Plasmodium falciparum ERC – Endoplasmic reticulum-resident calcium binding protein

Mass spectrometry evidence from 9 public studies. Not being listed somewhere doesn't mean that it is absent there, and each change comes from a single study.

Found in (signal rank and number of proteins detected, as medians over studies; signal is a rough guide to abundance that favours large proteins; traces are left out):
- asexual blood stage (Plasmodium falciparum with Homo sapiens) | no. 41 of 5900 (1 study)
- gametocytes | no. 88 of 3300 (2 studies, 68 to 110)
- cultured cells | no. 110 of 3800 (2 studies, 100 to 110)
- stage V gametocytes | no. 87 of 2300 (1 study)
- ookinetes | no. 170 of 1400 (1 study)

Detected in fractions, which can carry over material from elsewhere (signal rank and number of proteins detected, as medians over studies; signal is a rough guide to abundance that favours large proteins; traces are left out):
- gametocytes, 35-45% sucrose fraction | no. 52 of 1700 (1 study)
- gametocytes, 45-60% sucrose fraction | no. 67 of 1700 (1 study)
- gametocytes, 25-35% sucrose fraction | no. 83 of 1600 (1 study)

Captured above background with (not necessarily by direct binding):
- probe pull-downs from saponin-freed Plasmodium falciparum 3D7 blood-stage parasites; probe 1590 pull-down vs DMSO control: quantified only in probe 1590 (n=3)
- probe pull-downs from saponin-freed Plasmodium falciparum 3D7 blood-stage parasites; probe 1591 pull-down vs DMSO control: quantified only in probe 1591 (n=3)
- anti-HA immunoprecipitates from saponin-lysed Plasmodium falciparum 3D7 schizonts grown in human erythrocytes; HA-tagged CyRPA pull-down vs untagged control, both DSP crosslinked: 5× (n=3)
- anti-HA immunoprecipitates from saponin-lysed Plasmodium falciparum 3D7 schizonts grown in human erythrocytes; HA-tagged PfRh5 pull-down vs untagged control, both DSP crosslinked: 5.1× (n=3)